DEN-induced mouse liver tumor versus saline-treated liver: mitochondria-enriched fraction proteome (rows 1–249 of 998)

Infant C3H/HeJ mice received one injection of the carcinogen diethylnitrosamine or saline and were killed at about 27 weeks, once tumors had formed. Mitochondria-enriched fractions from dissected tumors were compared with those from the livers of saline-treated mice. DEN-induced tumors are a widely used model of hepatocellular carcinoma.

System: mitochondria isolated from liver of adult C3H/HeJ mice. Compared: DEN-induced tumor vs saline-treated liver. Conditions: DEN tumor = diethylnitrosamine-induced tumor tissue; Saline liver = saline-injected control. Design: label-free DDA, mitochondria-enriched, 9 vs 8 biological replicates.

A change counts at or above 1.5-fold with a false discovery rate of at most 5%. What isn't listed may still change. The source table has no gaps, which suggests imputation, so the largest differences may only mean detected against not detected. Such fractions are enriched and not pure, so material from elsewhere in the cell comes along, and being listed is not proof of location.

Of 2185 proteins tested, 488 were higher and 510 lower in “DEN tumor” than in “Saline liver”.

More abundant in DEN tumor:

| Gene | Name | Fold | Replicates agreeing |
| --- | --- | --- | --- |
| Ifi27l2b | Interferon alpha-inducible protein 27-like protein 2B | 76-fold | 9/9 |
| Cyp2a4 | Cytochrome P450 2A4 | 40-fold | 9/9 |
| Plod1 | Procollagen-lysine,2-oxoglutarate 5-dioxygenase 1 | 36-fold | 9/9 |
| Apoa4 | Apolipoprotein A-IV | 32-fold | 9/9 |
| Oas1a | 2'-5'-oligoadenylate synthase 1A | 31-fold | 9/9 |
| Cyp20a1 | Cytochrome P450 20A1 | 28-fold | 8/9 |
| Aldh18a1 | Delta-1-pyrroline-5-carboxylate synthase | 22-fold | 9/9 |
| Dhrs9 | Dehydrogenase/reductase SDR family member 9 | 20-fold | 9/9 |
| Akr1c18 | Aldo-keto reductase family 1 member C18 | 20-fold | 8/9 |
| Apcs | Serum amyloid P-component | 19-fold | 9/9 |
| Golm1 | Golgi membrane protein 1 | 17-fold | 9/9 |
| Serpina12 | Serpin A12 | 16-fold | 9/9 |
| F7 | Coagulation factor VII | 14-fold | 9/9 |
| Serbp1 | SERPINE1 mRNA-binding protein 1 | 13-fold | 8/9 |
| Fkbp11 | Peptidyl-prolyl cis-trans isomerase FKBP11 | 13-fold | 9/9 |
| Pygb | Glycogen phosphorylase, brain form | 12-fold | 9/9 |
| Mthfd1l | Monofunctional C1-tetrahydrofolate synthase, mitochondrial | 11-fold | 9/9 |
| Abcd2 | ATP-binding cassette sub-family D member 2 | 11-fold | 9/9 |
| Igfbp1 | Insulin-like growth factor-binding protein 1 | 11-fold | 9/9 |
| Pck2 | Phosphoenolpyruvate carboxykinase [GTP], mitochondrial | 10-fold | 9/9 |
| Igfbp2 | Insulin-like growth factor-binding protein 2 | 10-fold | 9/9 |
| Ly6d | Lymphocyte antigen 6D | 10-fold | 9/9 |
| Dnajc10 | DnaJ homolog subfamily C member 10 | 9.4-fold | 9/9 |
| Larp1 | La-related protein 1 | 9-fold | 9/9 |
| Mrpl54 | Large ribosomal subunit protein mL54 | 8.9-fold | 8/9 |
| Pgam5 | Serine/threonine-protein phosphatase PGAM5, mitochondrial | 8.9-fold | 8/9 |
| Fabp5 | Fatty acid-binding protein 5 | 8.9-fold | 9/9 |
| Abhd12 | Lysophosphatidylserine lipase ABHD12 | 8.3-fold | 9/9 |
| Atp6v1e1 | V-type proton ATPase subunit E 1 | 8.3-fold | 7/9 |
| Actbl2 | Beta-actin-like protein 2 | 8.2-fold | 9/9 |
| Sptlc1 | Serine palmitoyltransferase 1 | 8.2-fold | 9/9 |
| Afp | Alpha-fetoprotein | 8-fold | 9/9 |
| Cyp39a1 | 24-hydroxycholesterol 7-alpha-hydroxylase | 7.8-fold | 9/9 |
| Mup20 | Major urinary protein 20 | 7.7-fold | 9/9 |
| Mpeg1 | Macrophage-expressed gene 1 protein | 7.6-fold | 8/9 |
| Cdh1 | Cadherin-1 | 7.6-fold | 8/9 |
| Sparc | SPARC | 7.4-fold | 8/9 |
| Itih2 | Inter-alpha-trypsin inhibitor heavy chain H2 | 7.3-fold | 9/9 |
| Polrmt | DNA-directed RNA polymerase, mitochondrial | 7-fold | 9/9 |
| Rcn2 | Reticulocalbin-2 | 7-fold | 9/9 |
| Acot9 | Acyl-coenzyme A thioesterase 9, mitochondrial | 6.8-fold | 9/9 |
| St6gal1 | Beta-galactoside alpha-2,6-sialyltransferase 1 | 6.7-fold | 9/9 |
| Plod3 | Multifunctional procollagen lysine hydroxylase and glycosyltransferase LH3 | 6.4-fold | 9/9 |
| Coq8b | Atypical kinase COQ8B, mitochondrial | 6.4-fold | 9/9 |
| Pglyrp2 | N-acetylmuramoyl-L-alanine amidase | 6.4-fold | 9/9 |
| Ambp | Protein AMBP | 6.4-fold | 9/9 |
| Serpina6 | Corticosteroid-binding globulin | 6.2-fold | 9/9 |
| Agr2 | Anterior gradient protein 2 homolog | 6.2-fold | 9/9 |
| Hao2 | 2-Hydroxyacid oxidase 2 | 6.1-fold | 9/9 |
| Eif5 | Eukaryotic translation initiation factor 5 | 6.1-fold | 7/9 |
| Golga2 | Golgin subfamily A member 2 | 6-fold | 9/9 |
| Herpud1 | Homocysteine-responsive endoplasmic reticulum-resident ubiquitin-like domain member 1 protein | 6-fold | 8/9 |
| Fndc3b | Fibronectin type III domain-containing protein 3B | 6-fold | 9/9 |
| Abhd10 | Palmitoyl-protein thioesterase ABHD10, mitochondrial | 6-fold | 9/9 |
| Stx5 | Syntaxin-5 | 5.9-fold | 8/9 |
| F13b | Coagulation factor XIII B chain | 5.8-fold | 9/9 |
| Cyp2b9 | Cytochrome P450 2B9 | 5.8-fold | 9/9 |
| Crtap | Cartilage-associated protein | 5.7-fold | 9/9 |
| Kng1 | Kininogen-1 | 5.7-fold | 9/9 |
| Eppk1 | Epiplakin | 5.6-fold | 9/9 |
| Nucb2 | Nucleobindin-2 | 5.6-fold | 9/9 |
| Pdia6 | Protein disulfide-isomerase A6 | 5.5-fold | 9/9 |
| Hdlbp | Vigilin | 5.5-fold | 9/9 |
| Cp | Ceruloplasmin | 5.3-fold | 9/9 |
| Hnrnpm | Heterogeneous nuclear ribonucleoprotein M | 5.3-fold | 9/9 |
| Mmgt1 | ER membrane protein complex subunit 5 | 5.2-fold | 8/9 |
| Poglut2 | Protein O-glucosyltransferase 2 | 5.2-fold | 9/9 |
| Fkbp8 | Peptidyl-prolyl cis-trans isomerase FKBP8 | 5.2-fold | 9/9 |
| Fabp4 | Fatty acid-binding protein, adipocyte | 5.1-fold | 9/9 |
| Abcg5 | ATP-binding cassette sub-family G member 5 | 5-fold | 8/9 |
| Apoa1 | Apolipoprotein A-I | 5-fold | 9/9 |
| Aldh1a3 | Retinaldehyde dehydrogenase 3 | 4.9-fold | 8/9 |
| Man1b1 | Endoplasmic reticulum mannosyl-oligosaccharide 1,2-alpha-mannosidase | 4.9-fold | 9/9 |
| Prg4 | Proteoglycan 4 | 4.9-fold | 9/9 |
| Ahsg | Alpha-2-HS-glycoprotein | 4.9-fold | 9/9 |
| Aldh1b1 | Aldehyde dehydrogenase X, mitochondrial | 4.9-fold | 9/9 |
| Glg1 | Golgi apparatus protein 1 | 4.8-fold | 9/9 |
| Ces2e | Pyrethroid hydrolase Ces2e | 4.8-fold | 9/9 |
| Ndrg1 | Protein NDRG1 | 4.8-fold | 9/9 |
| Ybx3 | Y-box-binding protein 3 | 4.7-fold | 9/9 |
| C1sa | Complement C1s-A subcomponent | 4.7-fold | 9/9 |
| H2az1 | Histone H2A.Z | 4.6-fold | 8/9 |
| Acsl4 | Long-chain-fatty-acid--CoA ligase 4 | 4.6-fold | 9/9 |
| Osbpl3 | Oxysterol-binding protein-related protein 3 | 4.6-fold | 9/9 |
| Tomm70 | Mitochondrial import receptor subunit TOM70 | 4.6-fold | 9/9 |
| Plin3 | Perilipin-3 | 4.6-fold | 9/9 |
| Fetub | Fetuin-B | 4.5-fold | 9/9 |
| Rcn1 | Reticulocalbin-1 | 4.5-fold | 8/9 |
| App | Amyloid-beta precursor protein | 4.5-fold | 9/9 |
| Dnajb9 | DnaJ homolog subfamily B member 9 | 4.4-fold | 9/9 |
| Rbp1 | Retinol-binding protein 1 | 4.4-fold | 9/9 |
| Spp2 | Secreted phosphoprotein 24 | 4.3-fold | 7/9 |
| Dipk2a | Divergent protein kinase domain 2A | 4.3-fold | 8/9 |
| C4bpa | C4b-binding protein | 4.2-fold | 9/9 |
| Cope | Coatomer subunit epsilon | 4.2-fold | 8/9 |
| Fgb | Fibrinogen beta chain | 4.2-fold | 9/9 |
| Cfi | Complement factor I | 4.2-fold | 9/9 |
| Anpep | Aminopeptidase N | 4.2-fold | 9/9 |
| Creld2 | Protein disulfide isomerase Creld2 | 4.2-fold | 9/9 |
| Tm9sf2 | Transmembrane 9 superfamily member 2 | 4.1-fold | 9/9 |
| Afm | Afamin | 4.1-fold | 9/9 |
| Ube2j1 | Ubiquitin-conjugating enzyme E2 J1 | 4.1-fold | 8/9 |
| Lcn2 | Neutrophil gelatinase-associated lipocalin | 4.1-fold | 7/9 |
| Tspan8 | Tetraspanin-8 | 4-fold | 7/9 |
| Serpina3n | Serine protease inhibitor A3N | 4-fold | 8/9 |
| Pecam1 | Platelet endothelial cell adhesion molecule | 4-fold | 8/9 |
| Sdf2l1 | Stromal cell-derived factor 2-like protein 1 | 4-fold | 9/9 |
| Prdx4 | Peroxiredoxin-4 | 3.9-fold | 9/9 |
| Selenos | Selenoprotein S | 3.9-fold | 8/9 |
| Apom | Apolipoprotein M | 3.8-fold | 9/9 |
| Pcyt1b | Choline-phosphate cytidylyltransferase B | 3.8-fold | 7/9 |
| Tf | Serotransferrin | 3.8-fold | 9/9 |
| Alb | Albumin | 3.8-fold | 9/9 |
| P3h1 | Prolyl 3-hydroxylase 1 | 3.8-fold | 9/9 |
| Ces2c | Acylcarnitine hydrolase | 3.7-fold | 9/9 |
| Lss | Lanosterol synthase | 3.7-fold | 9/9 |
| Vnn3 | Vascular non-inflammatory molecule 3 | 3.7-fold | 9/9 |
| Serpina1b | Alpha-1-antitrypsin 1-2 | 3.7-fold | 9/9 |
| G6pdx | Glucose-6-phosphate 1-dehydrogenase X | 3.7-fold | 9/9 |
| Fga | Fibrinogen alpha chain | 3.7-fold | 9/9 |
| Minpp1 | Multiple inositol polyphosphate phosphatase 1 | 3.6-fold | 9/9 |
| Gls | Glutaminase kidney isoform, mitochondrial | 3.6-fold | 9/9 |
| Lpl | Lipoprotein lipase | 3.6-fold | 9/9 |
| Q9CRC3 | UPF0235 protein C15orf40 homolog | 3.6-fold | 9/9 |

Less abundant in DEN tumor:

| Gene | Description | Fold | Replicates agreeing |
| --- | --- | --- | --- |
| Mup17 | Major urinary protein 17 | 38-fold | 9/9 |
| Cyp2c50 | Cytochrome P450 2C50 | 26-fold | 9/9 |
| Thrsp | Thyroid hormone-inducible hepatic protein | 23-fold | 9/9 |
| Pex26 | Peroxisome assembly protein 26 | 22-fold | 8/9 |
| Mup1 | Major urinary protein 1 | 20-fold | 9/9 |
| Cyp2c37 | Cytochrome P450 2C37 | 19-fold | 9/9 |
| Slco2b1 | Solute carrier organic anion transporter family member 2B1 | 18-fold | 9/9 |
| Arl8a | ADP-ribosylation factor-like protein 8A | 18-fold | 9/9 |
| Cyp2c29 | Cytochrome P450 2C29 | 15-fold | 9/9 |
| Cyp46a1 | Cholesterol 24-hydroxylase | 14-fold | 9/9 |
| Nat8f7 | N-acetyltransferase family 8 member 7 | 14-fold | 9/9 |
| Slc22a7 | Solute carrier family 22 member 7 | 13-fold | 9/9 |
| Cyp2b10 | Cytochrome P450 2B10 | 12-fold | 9/9 |
| Cyp2c55 | Cytochrome P450 2C55 | 12-fold | 9/9 |
| Glul | Glutamine synthetase | 12-fold | 9/9 |
| Slco1a1 | Solute carrier organic anion transporter family member 1A1 | 12-fold | 9/9 |
| Gnmt | Glycine N-methyltransferase | 11-fold | 9/9 |
| Cyp1a2 | Cytochrome P450 1A2 | 11-fold | 9/9 |
| Oat | Ornithine aminotransferase, mitochondrial | 11-fold | 9/9 |
| Dcn | Decorin | 11-fold | 9/9 |
| Cyp2a5 | Cytochrome P450 2A5 | 10-fold | 9/9 |
| Ccs | Copper chaperone for superoxide dismutase | 10-fold | 9/9 |
| Hspa1b | Heat shock 70 kDa protein 1B | 9.2-fold | 9/9 |
| Nat8 | N-acetyltransferase 8 | 8.6-fold | 9/9 |
| Ggt5 | Glutathione hydrolase 5 proenzyme | 8.3-fold | 9/9 |
| Cyp2c39 | Cytochrome P450 2C39 | 8-fold | 9/9 |
| Prodh | Proline dehydrogenase 1, mitochondrial | 7.9-fold | 9/9 |
| Slc6a12 | Sodium- and chloride-dependent betaine transporter | 7.9-fold | 9/9 |
| Ptprd | Receptor-type tyrosine-protein phosphatase delta | 7.8-fold | 9/9 |
| Slco1b2 | Solute carrier organic anion transporter family member 1B2 | 7.7-fold | 9/9 |
| Cyp2c54 | Cytochrome P450 2C54 | 7.7-fold | 9/9 |
| Ttc39c | Tetratricopeptide repeat protein 39C | 7.6-fold | 9/9 |
| Phlda1 | Pleckstrin homology-like domain family A member 1 | 7.6-fold | 9/9 |
| Gas2 | Growth arrest-specific protein 2 | 7.5-fold | 9/9 |
| Nudt7 | Peroxisomal coenzyme A diphosphatase NUDT7 | 7.4-fold | 9/9 |
| Coa5 | Cytochrome c oxidase assembly factor 5 | 7.4-fold | 9/9 |
| Cyp7a1 | Cytochrome P450 7A1 | 7.4-fold | 9/9 |
| Acss3 | Acyl-CoA synthetase short-chain family member 3, mitochondrial | 7.3-fold | 9/9 |
| Inmt | Indolethylamine N-methyltransferase | 7.2-fold | 9/9 |
| Ttyh2 | Protein tweety homolog 2 | 7.2-fold | 9/9 |
| Cyp4f3 | Cytochrome P450 4F3 | 7-fold | 9/9 |
| Eif1 | Eukaryotic translation initiation factor 1 | 6.9-fold | 9/9 |
| Cyp4f14 | Leukotriene-B4 omega-hydroxylase 3 | 6.9-fold | 9/9 |
| Cyp4a12a | Cytochrome P450 4A12A | 6.8-fold | 9/9 |
| Hsd3b5 | NADPH-dependent 3-keto-steroid reductase Hsd3b5 | 6.8-fold | 9/9 |
| Cyp2e1 | Cytochrome P450 2E1 | 6.7-fold | 9/9 |
| Hpd | 4-hydroxyphenylpyruvate dioxygenase | 6.6-fold | 9/9 |
| Acacb | Acetyl-CoA carboxylase 2 | 6.5-fold | 9/9 |
| Cyp2d9 | Cytochrome P450 2D9 | 6.5-fold | 9/9 |
| Acot3 | Acyl-coenzyme A thioesterase 3 | 6.5-fold | 9/9 |
| Sec14l4 | SEC14-like protein 4 | 6.5-fold | 9/9 |
| Gpx3 | Glutathione peroxidase 3 | 6.5-fold | 9/9 |
| Arpc1a | Actin-related protein 2/3 complex subunit 1A | 6.4-fold | 9/9 |
| Pygl | Glycogen phosphorylase, liver form | 6.3-fold | 9/9 |
| Me1 | NADP-dependent malic enzyme | 6.3-fold | 8/9 |
| Ttc36 | Tetratricopeptide repeat protein 36 | 6.3-fold | 9/9 |
| Nat8f2 | N-acetyltransferase family 8 member 2 | 6.2-fold | 9/9 |
| Rgn | Regucalcin | 6.1-fold | 9/9 |
| Akr1d1 | Aldo-keto reductase family 1 member D1 | 6-fold | 9/9 |
| Iqgap2 | Ras GTPase-activating-like protein IQGAP2 | 5.9-fold | 9/9 |
| Dpyd | Dihydropyrimidine dehydrogenase [NADP(+)] | 5.9-fold | 9/9 |
| Bgn | Biglycan | 5.8-fold | 9/9 |
| Slc26a1 | Sulfate anion transporter 1 | 5.8-fold | 9/9 |
| Napsa | Napsin-A | 5.7-fold | 9/9 |
| Mup2 | Major urinary protein 2 | 5.6-fold | 9/9 |
| Ndrg2 | Protein NDRG2 | 5.6-fold | 9/9 |
| Gphn | Gephyrin | 5.5-fold | 9/9 |
| Pex11a | Peroxisomal membrane protein 11A | 5.4-fold | 8/9 |
| Cmbl | Carboxymethylenebutenolidase homolog | 5.4-fold | 9/9 |
| Gbe1 | 1,4-alpha-glucan-branching enzyme | 5.3-fold | 9/9 |
| Enpep | Glutamyl aminopeptidase | 5.3-fold | 9/9 |
| Atp11c | Phospholipid-transporting ATPase 11C | 5.3-fold | 9/9 |
| Abcb6 | ATP-binding cassette sub-family B member 6 | 5.3-fold | 9/9 |
| Cyp7b1 | Cytochrome P450 7B1 | 5.1-fold | 8/9 |
| Gsta1 | Glutathione S-transferase A1 | 5.1-fold | 8/9 |
| Gsto1 | Glutathione S-transferase omega-1 | 5.1-fold | 9/9 |
| Ruvbl2 | RuvB-like 2 | 5.1-fold | 9/9 |
| Upb1 | Beta-ureidopropionase | 5.1-fold | 9/9 |
| Farp2 | FERM, ARHGEF and pleckstrin domain-containing protein 2 | 5-fold | 9/9 |
| Cyp2c40 | Cytochrome P450 2C40 | 5-fold | 9/9 |
| Hgd | Homogentisate 1,2-dioxygenase | 4.9-fold | 9/9 |
| Slc10a1 | Hepatic sodium/bile acid cotransporter | 4.9-fold | 9/9 |
| Tmem30a | Cell cycle control protein 50A | 4.9-fold | 9/9 |
| Cyp8b1 | 7-alpha-hydroxycholest-4-en-3-one 12-alpha-hydroxylase | 4.9-fold | 9/9 |
| Glrx | Glutaredoxin-1 | 4.9-fold | 9/9 |
| Sec14l2 | SEC14-like protein 2 | 4.8-fold | 9/9 |
| Pon1 | Serum paraoxonase/arylesterase 1 | 4.8-fold | 9/9 |
| Sars2 | Serine--tRNA ligase, mitochondrial | 4.8-fold | 9/9 |
| Ftl1 | Ferritin light chain 1 | 4.7-fold | 9/9 |
| Gmfb | Glia maturation factor beta | 4.7-fold | 9/9 |
| Elob | Elongin-B | 4.7-fold | 9/9 |
| Eps15l1 | Epidermal growth factor receptor substrate 15-like 1 | 4.7-fold | 9/9 |
| Baat | Bile acid-CoA:amino acid N-acyltransferase | 4.7-fold | 9/9 |
| Atp1b3 | Sodium/potassium-transporting ATPase subunit beta-3 | 4.6-fold | 9/9 |
| Ddo | D-aspartate oxidase | 4.6-fold | 9/9 |
| Asl | Argininosuccinate lyase | 4.5-fold | 9/9 |
| Cd68 | Macrosialin | 4.5-fold | 9/9 |
| Sema4g | Semaphorin-4G | 4.5-fold | 8/9 |
| Akr1c6 | Estradiol 17 beta-dehydrogenase 5 | 4.5-fold | 9/9 |
| Dbnl | Drebrin-like protein | 4.5-fold | 9/9 |
| Aldh1a1 | Aldehyde dehydrogenase 1A1 | 4.4-fold | 9/9 |
| Bhmt | Betaine--homocysteine S-methyltransferase 1 | 4.4-fold | 9/9 |
| Arf6 | ADP-ribosylation factor 6 | 4.4-fold | 9/9 |
| Ca3 | Carbonic anhydrase 3 | 4.4-fold | 9/9 |
| Pbld2 | Phenazine biosynthesis-like domain-containing protein 2 | 4.4-fold | 9/9 |
| Cobll1 | Cordon-bleu protein-like 1 | 4.4-fold | 9/9 |
| Slc22a19 | Solute carrier family 22 member 19 | 4.3-fold | 9/9 |
| Mtss1 | Protein MTSS 1 | 4.3-fold | 9/9 |
| Scrib | Protein scribble homolog | 4.3-fold | 9/9 |
| Cth | Cystathionine gamma-lyase | 4.2-fold | 9/9 |
| Sord | Sorbitol dehydrogenase | 4.1-fold | 9/9 |
| Steap3 | Metalloreductase STEAP3 | 4.1-fold | 9/9 |
| Arpc3 | Actin-related protein 2/3 complex subunit 3 | 4.1-fold | 9/9 |
| Steap4 | Metalloreductase STEAP4 | 4.1-fold | 9/9 |
| Pecr | Peroxisomal trans-2-enoyl-CoA reductase | 4.1-fold | 9/9 |
| Cpq | Carboxypeptidase Q | 4.1-fold | 9/9 |
| Slc20a2 | Sodium-dependent phosphate transporter 2 | 4.1-fold | 9/9 |
| Gsta3 | Glutathione S-transferase A3 | 4-fold | 9/9 |
| Urad | 2-oxo-4-hydroxy-4-carboxy-5-ureidoimidazoline decarboxylase | 4-fold | 9/9 |
| Cfl2 | Cofilin-2 | 3.9-fold | 9/9 |
| Cdh2 | Cadherin-2 | 3.9-fold | 9/9 |
| Clec4f | C-type lectin domain family 4 member F | 3.9-fold | 9/9 |
| Ces1e | Carboxylesterase 1E | 3.9-fold | 9/9 |
| Cyp2j5 | Cytochrome P450 2J5 | 3.8-fold | 9/9 |
| Dpp4 | Dipeptidyl peptidase 4 | 3.8-fold | 9/9 |

Tumor fractions lose many markers of differentiated, zonated hepatocytes, including glutamine synthetase, Cyp2c and Cyp1a2 cytochromes P450, OATP transporters and major urinary proteins. They gain proteins often raised in liver tumors, such as Igfbp1, Igfbp2, Golm1, mitochondrial Pck2 and Mthfd1l. Because the preparations are crude, shifts in peroxisomal, ER and secreted proteins may partly reflect differences in fraction composition as well as biology.